== Homo sapiens Immunoglobulin heavy variable 3/OR15-7 (pseudogene) (IGHV3OR15-7) [A0A075B7D8] ==

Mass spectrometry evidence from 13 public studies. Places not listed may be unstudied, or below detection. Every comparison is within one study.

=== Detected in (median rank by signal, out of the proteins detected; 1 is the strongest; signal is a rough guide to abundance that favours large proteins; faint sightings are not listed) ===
* bronchoalveolar lavage fluid: rank 310 of 1400 (2 studies, 260 to 370)
* blood plasma: rank 270 of 550 (4 studies, 220 to 280)
* drain fluid: rank 550 of 1500 (1 study)
* colorectal tumor: rank 2100 of 10000 (1 study)
* colon goblet cells: rank 4000 of 6800 (1 study)
* ovarian tumor: rank 5000 of 7300 (1 study)

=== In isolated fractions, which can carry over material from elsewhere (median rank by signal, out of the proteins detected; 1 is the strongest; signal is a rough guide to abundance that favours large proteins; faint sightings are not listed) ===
* urine, extracellular vesicles: rank 330 of 2800 (2 studies, 270 to 400)

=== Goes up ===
* CKD stage 5 vs healthy controls, in urine of adult people: 4.3× (n=6)
* CKD stage 5 vs CKD stage 1, in urine of adult people: 3.1× (n=9)

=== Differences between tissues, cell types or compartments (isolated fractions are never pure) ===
* extracellular vesicles vs neat plasma, in Homo sapiens blood plasma: 4× higher (n=2, technical repeats)